# Mus musculus Cyb5r2, NADH-cytochrome b5 reductase 2

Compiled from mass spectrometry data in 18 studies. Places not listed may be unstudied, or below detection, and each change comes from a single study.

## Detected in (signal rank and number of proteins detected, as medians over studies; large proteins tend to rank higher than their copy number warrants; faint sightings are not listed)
NSC-34 cells [#1000 of 6300 (1 study)]
sperm [#1300 of 3800 (2 studies, 1200 to 1400)]
lens fiber cells [#1200 of 2300 (1 study)]
subcutaneous adipose tissue [#3800 of 8700 (1 study)]
sciatic nerve [#3500 of 6700 (4 studies, 2700 to 4900)]
visceral adipose tissue [#4200 of 8700 (1 study)]
round spermatids [#3600 of 6100 (2 studies, 3200 to 3900)]
testis [#4400 of 8400 (1 study)]
astrocytes [#3500 of 5500 (1 study)]
dorsal root ganglion [#5900 of 8700 (2 studies, 5300 to 6600)]

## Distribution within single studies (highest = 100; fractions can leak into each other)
sciatic nerve 100, dorsal root ganglion 30

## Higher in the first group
round spermatids vs late diplotene spermatocytes — sorted male germ cells from mouse testis — 1.7× (n=3)
14-week-old vs 4-week-old females — sciatic nerve of C57BL/6J mice — 2.9× (n=3)
cold (5 °C) vs thermoneutral (30 °C), 3 weeks — subcutaneous white adipose tissue of male C57BL/6J mice — 1.8× (n=5)

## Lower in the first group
spared nerve injury vs sham surgery, 14 days after — sciatic nerve of 4-week-old male mice — 1.9× (n=6)
low-pain neuromas vs uninjured intact nerves — sciatic nerve tissue of adult mice — 1.3× (n=6)
NHWD870 (4 mg/kg, 3 weeks) vs untreated — testis of six-week-old male C57 mice — 1.8× (n=3)

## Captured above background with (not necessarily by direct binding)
TurboID pull-down vs general negative control — TurboID streptavidin pull-downs from mouse embryonic fibroblast cells — 8.3× (n=5)